# B1135C02.24-1 (Peroxidase), Oryza sativa

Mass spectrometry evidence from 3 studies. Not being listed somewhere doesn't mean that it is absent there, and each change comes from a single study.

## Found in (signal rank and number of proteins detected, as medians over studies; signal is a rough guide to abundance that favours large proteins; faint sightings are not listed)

  seedling: rank 170 of 4200 (1 study)
  seed: rank 1600 of 6000 (1 study)

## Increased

  150 mM NaCl (12 h) vs untreated, in leaves of two-week-old hydroponically grown rice plants: 1.5x (n=3)

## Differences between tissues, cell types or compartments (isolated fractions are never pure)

  seed vs leaf, in Oryza sativa: 8.1x lower (n=3)